== RNF152 (E3 ubiquitin-protein ligase RNF152) in Homo sapiens [Q8N8N0] ==

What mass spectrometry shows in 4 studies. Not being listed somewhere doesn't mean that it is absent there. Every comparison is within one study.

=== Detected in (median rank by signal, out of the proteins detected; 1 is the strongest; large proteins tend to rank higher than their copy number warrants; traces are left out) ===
iPSC-derived cardiomyocytes: no. 3800 of 6000 (1 study)

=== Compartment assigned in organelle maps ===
plasma membrane (UniProt gives lysosome): iNeurons

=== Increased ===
day 21 of neuronal differentiation vs undifferentiated iPSCs, in human KOLF2.1J iPSCs differentiated into neurons in culture: quantified only in day 21 (n=5)

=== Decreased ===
differentiation for 10 days vs undifferentiated, wild type, in human SH-SY5Y neuroblastoma cells: quantified only in WT undifferentiated (n=3)